## ARPC1B (Actin-related protein 2/3 complex subunit 1B), Bos taurus

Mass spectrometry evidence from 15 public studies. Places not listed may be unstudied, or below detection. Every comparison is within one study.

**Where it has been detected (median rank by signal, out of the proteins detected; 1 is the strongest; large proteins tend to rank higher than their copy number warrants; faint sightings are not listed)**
  myoblasts — no. 330 of 4800 (1 study)
  milk somatic cells — no. 230 of 1500 (1 study)
  MDBK cells (Bos taurus with Caprine alphaherpesvirus 1) — no. 410 of 3100 (1 study)
  MDBK cells — no. 430 of 3100 (1 study)
  granulosa cells — no. 580 of 4100 (1 study)
  oocytes — no. 330 of 840 (1 study)
  submandibular gland — no. 780 of 3100 (1 study)
  rumen epithelium — no. 920 of 3000 (1 study)
  endometrial epithelial cells — no. 840 of 1700 (1 study)
  embryo — no. 880 of 1700 (1 study)
  arcuate nucleus — no. 1400 of 4300 (1 study)
  corpus luteum — no. 1000 of 1700 (1 study)
  4-6 cell embryo — no. 1100 of 1600 (1 study)
  testis — no. 1800 of 4400 (1 study)
  8-12 cell embryo — no. 1100 of 1600 (1 study)
  kidney — no. 2100 of 5200 (1 study)
  blastocyst — no. 1400 of 2000 (1 study)
  anterior pituitary — no. 1900 of 3800 (1 study)

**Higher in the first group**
  estrous cycle day >18 vs day 13-17 (regression) [corpus luteum of German Fleckvieh dairy cows]: 4.9× (n=8)

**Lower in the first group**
  estrous cycle day 8-12 vs day 5-7 [corpus luteum of German Fleckvieh dairy cows]: 2× (n=8)